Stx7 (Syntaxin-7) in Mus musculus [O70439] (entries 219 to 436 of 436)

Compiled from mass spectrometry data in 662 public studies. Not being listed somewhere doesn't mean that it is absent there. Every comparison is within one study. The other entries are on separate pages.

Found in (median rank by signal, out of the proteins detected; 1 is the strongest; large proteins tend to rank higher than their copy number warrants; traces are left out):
- blood progenitor cells; #3100 of 8300 (1 study)
- tibialis anterior muscle; #1800 of 2800 (1 study)
- Th17 cells; #2400 of 4600 (2 studies, 1600 to 3100)
- Ba/F3 cells; #2700 of 5700 (1 study)
- neocortex; #2600 of 5100 (1 study)
- tendon; #2200 of 3600 (1 study)
- lens; #2000 of 3100 (2 studies, 1900 to 2100)
- late 1-cell embryo; #2700 of 5200 (2 studies, 2600 to 2700)
- ovary; #3100 of 6900 (2 studies, 2700 to 3500)
- MII oocytes; #2700 of 5200 (2 studies, 2600 to 2800)
- preMegE bone marrow progenitors; #2500 of 4200 (1 study)
- Th2 cells; #3200 of 7200 (2 studies, 3100 to 3300)
- CGR8 cells; #3000 of 6000 (1 study)
- Y1 cells; #2200 of 3400 (1 study)
- reprogrammed hepatocytes; #2400 of 3800 (1 study)
- E0771 cells; #3000 of 6000 (1 study)
- spermatogonia; #3000 of 5900 (2 studies, 3000 to 3100)
- hematopoietic progenitor cells; #3200 of 6600 (1 study)
- distal colon; #3100 of 6000 (1 study)
- ileum; #3100 of 6100 (1 study)
- muscle-tendon junction; #2300 of 3400 (1 study)
- proximal colon; #3100 of 5900 (1 study)
- muscle stem cells; #3100 of 5900 (2 studies, 2100 to 4100)
- NCU10K cells; #2400 of 3600 (1 study)
- CLU177 cells; #2600 of 4100 (1 study)
- CD4+ T cells; #3400 of 7100 (7 studies, 2300 to 3900)
- NSC-34 cells; #3300 of 6300 (1 study)
- MIN6 cells; #3800 of 8300 (1 study)
- LM3 cells; #3200 of 5800 (1 study)
- embryonic stem cells; #3300 of 6100 (9 studies, middle half 2300 to 3400)
- MH22a cells; #3500 of 6300 (1 study)
- lymph node T cells; #3700 of 7000 (1 study)
- CD8+ T cells; #3600 of 6800 (10 studies, middle half 2400 to 3900)
- cardiomyocytes; #3400 of 5800 (2 studies, 3300 to 3400)
- Hoxb8 progenitor cells; #3200 of 4800 (1 study)
- round spermatids; #3700 of 6100 (2 studies, 3000 to 4300)
- gastruloids; #3500 of 5500 (1 study)
- cortical astrocytes; #3900 of 6500 (1 study)
- midbrain; #3500 of 5100 (1 study)
- head; #3800 of 5800 (1 study)
- posterior presomitic mesoderm; #4300 of 7400 (1 study)
- ML-1 cells; #4200 of 7000 (1 study)
- embryo head; #4400 of 7400 (1 study)
- diaphragm; #4000 of 6100 (1 study)
- N9 microglia; #4100 of 6300 (1 study)
- anterior presomitic mesoderm; #4500 of 7500 (1 study)
- mammary xenograft tumor (Homo sapiens with Mus musculus); #4700 of 8100 (1 study)
- somites; #4600 of 7500 (1 study)
- spermatocytes; #4900 of 7000 (1 study)

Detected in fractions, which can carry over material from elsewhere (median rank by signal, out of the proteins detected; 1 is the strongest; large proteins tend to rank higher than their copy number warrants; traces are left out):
- RAW264.7 cells, phagosomes; #110 of 2800 (1 study)
- bone marrow-derived macrophages, phagosomes; #100 of 2100 (1 study)
- B16-F1 cells, extracellular vesicles; #98 of 1500 (1 study)
- splenic dendritic cells, plasma membrane; #110 of 1400 (1 study)
- B16-F10 cells, extracellular vesicles; #130 of 1400 (2 studies, 100 to 160)
- bone marrow, membranes; #320 of 8500 (1 study)
- splenic dendritic cells, intracellular compartment; #150 of 1500 (1 study)
- COPI vesicles; #93 of 560 (1 study)
- bone marrow-derived dendritic cells, phagosomes; #190 of 2300 (1 study)
- B16-F1R2 cells, extracellular vesicles; #160 of 1500 (1 study)
- brain microvessels, microvascular fragments; #550 of 9100 (1 study)
- small intestinal epithelial cells, membranes; #530 of 6400 (1 study)
- E0771 LM2 cells, plasma membrane; #400 of 3300 (1 study)
- cortical neuron neurites, neurites; #470 of 4500 (1 study)
- cancer-associated fibroblasts, culture medium; #430 of 3400 (1 study)
- GT1-7 cells, mitochondria; #450 of 3400 (1 study)
- GT1-7 cells, light organelle pellet; #480 of 3500 (1 study)
- cortical neuron soma, soma; #760 of 5800 (1 study)
- bone marrow neutrophils, neutrophil extracellular traps; #690 of 4600 (1 study)
- lung, nuclear extract; #900 of 7400 (1 study)
- hippocampus, synaptosomes; #670 of 3900 (6 studies, 410 to 1400)
- hepatic stellate cells, membranes; #660 of 3900 (1 study)
- kidney, nuclear extract; #940 of 7200 (1 study)
- lung, insoluble fraction; #510 of 2000 (1 study)
- dental epithelium, nucleus; #520 of 2000 (1 study)
- lung, soluble fraction; #530 of 1900 (1 study)
- hippocampus, autophagic vesicles; #530 of 1800 (1 study)
- brain, membranes; #790 of 3900 (3 studies, 760 to 970)
- frontal cortex, synaptosomes; #760 of 3000 (1 study)
- bone marrow neutrophils, neutrophil extracellular traps (Mus musculus with SFTS virus); #920 of 4200 (1 study)
- prefrontal cortex, synaptic membranes; #810 of 3100 (1 study)
- gonadal white adipocytes, culture medium; #1200 of 6900 (1 study)
- cerebral cortex, synaptosomes; #1200 of 6400 (2 studies, 1100 to 1300)
- striatum synaptosomes, synaptosomes; #740 of 2500 (1 study)
- J774 macrophages, light membranes; #830 of 3100 (1 study)
- embryonic fibroblasts, membranes; #1000 of 3700 (1 study)
- dermal microvascular endothelial cells, extracellular vesicles; #990 of 3300 (1 study)
- retina, membranes; #1100 of 4200 (1 study)
- brain and spinal cord, myelin; #1200 of 4400 (1 study)
- mesothelial cells, membranes; #1400 of 6000 (1 study)
- inferior colliculus, synaptosome-enriched P2 fraction; #1300 of 4700 (1 study)
- C2C12 cells, cytoplasm; #1600 of 6900 (1 study)
- striatum, synaptosomes; #1700 of 7800 (1 study)
- heart left ventricle, soluble fraction; #1500 of 5500 (1 study)
- hippocampus, cytosol; #1800 of 7800 (1 study)
- cerebral cortex, cytosol; #1800 of 8200 (1 study)

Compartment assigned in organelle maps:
- plasma membrane (UniProt gives early endosome membrane); cortical neurons, liver
- lysosome; E14TG2a cells

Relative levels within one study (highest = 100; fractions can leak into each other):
- lung 100, spleen 48, kidney 23, thymus 15
- cultured microglia 100, microglia 58, BV-2 cells 26
- brain 100, kidney 97, liver 27
- lung 100, kidney 88, subcutaneous white adipose tissue 50, brain 47, down to liver 18
- sciatic nerve 100, dorsal root ganglion 96, dorsal spinal cord 88, paw skin 29
- fractions of 4T1 cells: small extracellular vesicles 100, 2800 g pellet 48, large extracellular vesicles 47, blebbisomes 47, down to motile vesicles 36

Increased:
- aorta of Ldlr-deficient mice; high-fat diet vs regular chow diet, 3 months: 2.6-fold (n=4)
- aorta of Ldlr-deficient mice; high-fat diet vs regular chow diet, 6 months: 3-fold (n=4)
- splenic CD23+ B cells from mice, purified and stimulated in vitro; TLR9 ligand added vs none, in wild-type B cells stimulated with anti-IgM and anti-CD40: 1.8-fold (n=4)
- splenic CD23+ B cells from mice, purified and stimulated in vitro; TLR9 ligand added vs none, in Rock1 knockout B cells stimulated with anti-IgM and anti-CD40: 1.8-fold (n=4)
- bone marrow-derived macrophages from C57BL/6 mice differentiated in culture with M-CSF; PGN4.9 nanoadjuvant vs no nanoadjuvant, in IL-4-polarised macrophages: 3-fold (n=3)
- interscapular brown adipose tissue of mice; high-fat diet vs normal chow diet: 1.5-fold (n=4)
- EpCAM+ colonic epithelial cells sorted from distal colon of C57BL/6 mice; wild-type C. rodentium-attached cells (6 dpi) vs uninfected: 2.6-fold (n=3)
- EpCAM+ colonic epithelial cells sorted from distal colon of C57BL/6 mice; CRM12 C. rodentium-attached cells (6 dpi) vs uninfected: 2.6-fold (n=3)
- EpCAM+ colonic epithelial cells sorted from distal colon of C57BL/6 mice; C. rodentium-attached vs non-attached cells, CRM12 infection at 6 dpi: 1.4-fold (n=3)
- distal colon of mice; treated vs untreated: 1.5-fold (n=8)
- mouse embryonic fibroblasts and early iPSC colonies during reprogramming with Yamanaka factors; CYLD-deficient vs wild-type, day 3 of reprogramming: 1.5-fold (n=3)
- mouse E14Tg2a embryonic stem cells; serum/LIF steady state vs 2iL ground state: 1.6-fold (n=3)
- mouse E14Tg2a embryonic stem cells; 2iL to serum/LIF for 7 days vs 2iL: 1.5-fold (n=3)
- mouse CCE embryonic stem cells; Lsd1 knockout vs wild type: 1.3-fold (n=4)
- epididymal visceral white adipose tissue of mice; 8 weeks high-fat diet vs 8 weeks regular chow: 1.9-fold (n=5)
- epididymal visceral white adipose tissue of mice; 4 weeks high-fat diet then 4 weeks chow vs 8 weeks regular chow: 2.5-fold (n=5)
- neutrophils differentiated from mouse Hoxb8 cells for 4 days vs mouse Hoxb8 cell-derived progenitors, before differentiation; day 4 neutrophils vs day 0 progenitors, control cells: 5.8-fold (n=3)
- intestinal epithelial cells isolated from the colon of mice; wild-type Citrobacter rodentium infection vs uninfected: 1.3-fold (n=2)
- kidney of C57BL/6J mice; 4 weeks vs 1 week of age: 1.5-fold (n=10)
- Slc33a1 knockout KPK mouse lung cancer cells; Slc33a1 knockout with empty vector vs Slc33a1 cDNA add-back: 1.4-fold (n=3)
- whole lenses of postnatal day 30 C57BL/6J mice vs whole lenses of postnatal day 1 C57BL/6J mice; postnatal day 30 vs postnatal day 1, wild type: 1.5-fold (n=3)
- Lin-negative leukemia stem cells sorted from spleens of leukemic mice; Slc6a6 (TauT) knockout vs wild type: 1.7-fold (n=5)
- liver of Ldlr-deficient mice; high-fat diet vs regular chow diet, 6 months: 1.7-fold (n=6)
- cytoplasmic fraction of livers from 3-month-old C57BL/6 mice; hepatocyte-specific Atg7 knockout vs control: 2.5-fold
- cytoplasmic fraction of livers from 3-month-old C57BL/6 mice; hepatocyte Atg7 knockout with p62 S351A vs control: 1.8-fold
- liver of adult male mice; fast food-mimicking diet vs low-fat diet, both at 22 °C for 24 weeks: 1.5-fold (n=6)
- cultured primary mouse mast cells; IL-4 vs untreated: 1.9-fold (n=4)
- cultured primary mouse mast cells; IgE and IL-4 vs untreated: 2.2-fold (n=4)
- cultured primary mouse mast cells; IL-4 and IL-33 vs untreated: 1.7-fold (n=4)
- cultured primary mouse mast cells; IgE, IL-4 and IL-33 vs untreated: 1.5-fold (n=4)
- oocyte-like cells (mini-oocytes) induced in culture from mouse embryonic stem cells vs fully grown oocytes collected from ovaries of mice; 4F mini-oocytes (day 21) vs in vivo fully grown oocytes: 2.4-fold (n=3)
- oocyte-like cells (mini-oocytes) induced in culture from mouse embryonic stem cells vs fully grown oocytes collected from ovaries of mice; 8F mini-oocytes (day 21) vs in vivo fully grown oocytes: 2.4-fold (n=3)
- neocortex lysate of CD-1 mice; E15.5 vs E14: 1.6-fold (n=3)
- pancreatic islets of female mice; beta-cell Vps41 knockout vs floxed control: 1.9-fold (n=3)
- islets of Langerhans from young adult mice; beta-cell Atg7 knockout vs littermate control: 1.4-fold (n=3)
- primary myoblasts isolated from mouse gastrocnemius muscle and expanded in culture; ERK inhibitor (24 h) vs DMSO: 1.7-fold (n=3)
- microvesicles isolated from culture medium of mouse RAW 264.7 macrophages; Mycobacterium abscessus infection vs uninfected: 1.5-fold (n=3)
- retinas of young adult C57BL/6J mice raised in the dark until P28 then in cyclic light; rd10 retinal degeneration vs wild type: quantified only in rd10 (n=6)
- sorted male germ cells from mouse testis; zygotene vs leptotene spermatocytes: 1.8-fold (n=3)
- spleen of C57BL/6J mice; 4 weeks vs 1 week of age: 2-fold (n=10)
- superior mesenteric artery of 14-week-old mice; smooth muscle-specific LRP1 knockout vs wild type: 2.2-fold (n=4)
- testis of 11-month-old male mice; human aromatase overexpression (AROM+) vs wild type: 2.1-fold (n=3)

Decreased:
- primary B cells from mouse lymph nodes, activated in culture; LPS + IL-4 stimulation vs naive: 1.8-fold (n=3)
- primary B cells from mouse lymph nodes; activated vs naive: 2-fold (n=3)
- CD19+ B cells sorted from lymph nodes of adult C57BL/6 mice; LPS and IL-4 (24 h) vs naive: 1.8-fold (n=3)
- B cells purified from lymph nodes of adult C57BL/6 mice; anti-CD40 + IL-4 (40 h) vs naive: 1.8-fold (n=3)
- B cells purified from lymph nodes of adult C57BL/6 mice; anti-IgM + anti-CD40 (40 h) vs naive: 1.7-fold (n=3)
- B cells purified from lymph nodes of adult C57BL/6 mice; anti-IgM + anti-CD40 + IL-4 (40 h) vs naive: 1.9-fold (n=3)
- B cells purified from lymph nodes of adult C57BL/6 mice; anti-IgM + IL-4 (40 h) vs naive: 2-fold (n=3)
- single pre-implantation mouse embryos; FOXO inhibitor vs none, both under mTOR inhibitor for 5 days: 2-fold (n=4)
- single pre-implantation mouse embryos; FOXO inhibitor vs none, both with L-carnitine under mTOR inhibitor for 5 days: 2.1-fold (n=5)
- sorted CD45-intermediate B220-intermediate IgM-negative pro- and pre-B cell precursors from bone marrow of mice; leukemia with homozygous mutant IL7R vs control pro/pre-B cells: 2.2-fold (n=3)
- CD8+ T cells from wild-type mice; CD3/CD28 stimulation for 48 h vs not stimulated, Foxk1 knockout: 2.9-fold (n=4)
- mouse CCE embryonic stem cells; catalytic-mutant LSD1 (A540E/K662A) rescue vs Lsd1 knockout: 1.3-fold (n=4)
- NP-40 soluble fraction of left ventricles of 14-17 week old mice; Rbm20 P635L knock-in vs wild type: 1.6-fold (n=6)
- NP-40 soluble fraction of left ventricles of 14-17 week old mice; Rbm20 R636Q knock-in vs wild type: 1.6-fold (n=6)
- primary hepatocytes isolated from mouse liver, cultured; Lrrc58 siRNA B vs scramble siRNA: 1.6-fold (n=5)
- lung tissue of mice; bleomycin vs saline, in Vcan heterozygous mice: 1.6-fold (n=3)
- oocytes isolated from mouse ovaries; postnatal day 5 vs day 2: 2.1-fold (n=6)
- primary hepatocytes isolated from liver of adult male C57BL/6NTac mice and 2D-cultured vs liver of adult male C57BL/6NTac mice; 24 h 2D culture of primary hepatocytes vs whole liver: 2.8-fold (n=8)
- subcutaneous white adipose tissue of adult male C57BL/6 mice; high-fat diet in low responders vs control diet: 2.3-fold (n=5)
- tears of adult female mice; corneal abrasion (18 h) vs basal, in Pax6+/+ mice: 2.2-fold (n=5)
- in vitro differentiated Th17 T cells from mouse; Stat3 S727 mutant vs wild type: 2.4-fold (n=4)

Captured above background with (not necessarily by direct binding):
- streptavidin pull-downs of biotinylated proteins from cortex of adult mice with astrocyte-specific AAV expression; astrocyte TurboID pull-down vs tdTomato control pull-down, both PBS-injected: 2.4-fold (n=3)
- streptavidin pull-downs of biotinylated proteins from cortex of adult mice with astrocyte-specific AAV expression; astrocyte TurboID pull-down vs tdTomato control pull-down, both LPS-injected: 4-fold (n=3)
- streptavidin pull-downs of V5-FZD4-BioID from mouse bEnd.3 brain endothelial cells vs streptavidin pull-downs of GFP-BioID from mouse bEnd.3 brain endothelial cells; FZD4-BioID pull-down vs GFP-BioID pull-down: 3.2-fold (n=2)
- streptavidin pull-downs from mouse cells expressing ectromelia virus C15 protein constructs; C15-TurboID proximity labeling vs 802-TurboID control: quantified only in Turbo-C15 (n=5)
- streptavidin pull-downs from L3-L5 dorsal root ganglia of adult mice fed biotin water; Advillin-Cre TurboID vs Cre-negative control, both given biotin water: 5.5-fold (n=8)
- anti-HA pull-downs from homozygous VPS35 D620N knock-in mouse embryonic fibroblasts; LysoTag lysosome IP vs mock IP: 5.4-fold (n=6)
- streptavidin pull-downs from biotin-labelled mouse IMCD3 cells; cilia-targeted BioID2 vs BioID2 alone, both wild type: 2.3-fold (n=6, technical repeats)
- acyl-biotin exchange pull-downs from immortalized mouse bone marrow-derived macrophages; hydroxylamine-treated vs no-hydroxylamine control, untreated cells: quantified only in untreated HA+ (n=3)
- streptavidin pull-downs from medial forebrain bundle of adult mice with APEX2 expressed in dopaminergic neurons; APEX2 labeling vs APEX2-negative control: quantified only in MFB APEX2 (n=4)
- probe-labelled protein pull-downs from mouse PDA530 Met pancreatic cancer cells overexpressing ZDHHC20; ZDHHC20 Y181G vs wild-type ZDHHC20, both with C18-Bz palmitate probe: quantified only in Y181G ZDHHC20 (n=4)
- anti-inceptor immunoprecipitates from testis of adult wild-type mice vs anti-IgG isotype control immunoprecipitates from testis of adult wild-type mice; inceptor antibody IP vs isotype control IP: 29-fold (n=6)
- streptavidin pull-downs from ventral midbrain of adult mice with APEX2 expressed in dopaminergic neurons; APEX2 labeling vs APEX2-negative control: quantified only in VM APEX2 (n=4)

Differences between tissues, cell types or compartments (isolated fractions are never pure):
- extracellular vesicles from mouse 4T1 breast cancer cells; MoVes vs small EVs: 2.4-fold lower (n=3)
- Mus musculus; brain capillary fraction vs whole brain lysate: 3.2-fold lower (n=4)
- Mus musculus; isolated brain endothelial cells vs full brain tissue: 1.7-fold higher (n=4)
- Mus musculus; GFP-positive interneurons vs GFP-negative cells, both from sham mice: 2-fold lower (n=6)
- Mus musculus; GFP-positive interneurons vs GFP-negative cells, both sham: 1.7-fold lower (n=6)
- FACS-sorted cells from mouse embryonic stem cell-derived gastruloids; RFP-positive vs reporter-negative cells: 3-fold higher (n=3)
- Mus musculus nuclear extract; kidney vs liver, ZT4: 8.3-fold higher (n=3)
- Mus musculus nuclear extract; kidney vs liver, ZT7: 6-fold higher (n=3)
- Mus musculus nuclear extract; kidney vs liver, ZT10: 6.4-fold higher (n=3)
- Mus musculus; liver vs brain: 1.9-fold lower (n=2)
- Mus musculus; liver vs brain: 3.7-fold lower (n=2)
- Mus musculus; lung vs kidney: 3.8-fold higher (n=3)
- Mus musculus membranes; lung vs liver: 19-fold higher (n=3)
- Mus musculus nuclear extract; lung vs liver, ZT7: 9.7-fold higher (n=3)
- Mus musculus nuclear extract; lung vs liver, ZT10: 10-fold higher (n=3)
- Mus musculus; pDC vs cDC1: 1.7-fold higher (n=4)
- Mus musculus; preCFU-E vs preMegE, both wild type: 1.9-fold lower (n=3)
- Mus musculus; thymus vs spleen: 3.8-fold lower (n=3)

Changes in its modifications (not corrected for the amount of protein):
- S126 phosphorylation (O70439): mouse 3T3-L1 adipocytes differentiated in culture; insulin (100 nM, 10 min) vs no insulin, in control cells: 3.1-fold higher (n=6)
- S126 phosphorylation (O70439): mouse Ba/F3 cells expressing FLT3-ITD with the insertion in the juxtamembrane domain; quizartinib (24 h) vs untreated: 2.7-fold lower (n=4)
- S126 phosphorylation (O70439): mouse Ba/F3 cells expressing FLT3-ITD with the insertion in the tyrosine kinase domain; quizartinib (24 h) vs untreated: 2.7-fold lower (n=4)
- S126 phosphorylation (O70439): quiescent primary lung fibroblasts from mice, grown to confluence in culture; 32 °C vs 37 °C, both in 350 mOsm/l medium: 1.4-fold higher (n=2)
- S129 phosphorylation (O70439): 3T3-L1 adipocytes differentiated in culture from fibroblasts; insulin stimulation vs no insulin, both untreated: 6.5-fold higher (n=4)
- S129 phosphorylation (O70439): mouse 3T3-L1 adipocytes differentiated in culture; insulin (100 nM, 10 min) vs no insulin, in control cells: 2.1-fold higher (n=6)
- S129 phosphorylation (O70439): mouse 3T3-L1 adipocytes differentiated in culture; insulin (100 nM, 10 min) vs no insulin, in dexamethasone-treated cells: 1.6-fold higher (n=4)
- S129 phosphorylation (O70439): mouse 3T3-L1 adipocytes differentiated in culture; insulin (100 nM, 10 min) vs no insulin, in TNF-treated cells: 2.1-fold higher (n=4)
- S129 phosphorylation (O70439): mouse 3T3-L1 adipocytes differentiated in culture; insulin (100 nM, 10 min) vs no insulin, in MPQ-treated cells: 2.5-fold higher (n=4)
- S129 phosphorylation (O70439): mouse 3T3-L1 adipocytes differentiated in culture; insulin (100 nM, 10 min) vs no insulin, in antimycin A-treated cells: 2-fold higher (n=4)
- S129 phosphorylation (O70439): mouse Ba/F3 cells expressing FLT3-ITD with the insertion in the juxtamembrane domain; quizartinib (24 h) vs untreated: 2.2-fold lower (n=4)
- S129 phosphorylation (O70439): mouse Ba/F3 cells expressing FLT3-ITD with the insertion in the tyrosine kinase domain; quizartinib (24 h) vs untreated: 2.5-fold lower (n=4)
- S129 phosphorylation (O70439): ULK1/ULK2 double knockout mouse embryonic fibroblasts; HBSS starvation (1 h) vs fed DMEM, in ULK1-re-expressing cells: 4.7-fold lower (n=5)
- S129 phosphorylation (O70439): hippocampus of adult male C57BL/6N mice; pilocarpine-induced status epilepticus vs mock treatment, both 24 h after, diazepam given to both: 1.4-fold higher (n=4)
- S129 phosphorylation (O70439): liver of mice; long-acting glucagon analogue vs vehicle, chow diet: 2.6-fold higher (n=4)
- S129 phosphorylation (O70439): quiescent primary lung fibroblasts from mice, grown to confluence in culture; 32 °C vs 37 °C, both in 350 mOsm/l medium: 1.5-fold higher (n=2)
- S137 phosphorylation (O70439): mouse 3T3-L1 adipocytes differentiated in culture; insulin (100 nM, 10 min) vs no insulin, in control cells: 5-fold higher (n=6)
- S2 phosphorylation (O70439): mouse 3T3-L1 adipocytes differentiated in culture; insulin (100 nM, 10 min) vs no insulin, in chronic insulin-treated cells: 6.2-fold higher (n=4)
- S2 phosphorylation (O70439): mouse 3T3-L1 adipocytes differentiated in culture; insulin (100 nM, 10 min) vs no insulin, in dexamethasone-treated cells: 6.1-fold higher (n=4)
- S205 phosphorylation (O70439): ULK1/ULK2 double knockout mouse embryonic fibroblasts; human ULK1 re-expression vs vector control, both starved in HBSS: 3.8-fold higher (n=5)
- S45 phosphorylation (O70439): mouse Ba/F3 cells expressing FLT3-ITD with the insertion in the juxtamembrane domain; quizartinib (24 h) vs untreated: 1.9-fold higher (n=4)
- T79 phosphorylation (O70439): mouse NIH3T3 cell clones stably expressing human Erk1; day 3 vs day 1 after plating, Erk1 R84H: 2-fold lower (n=3)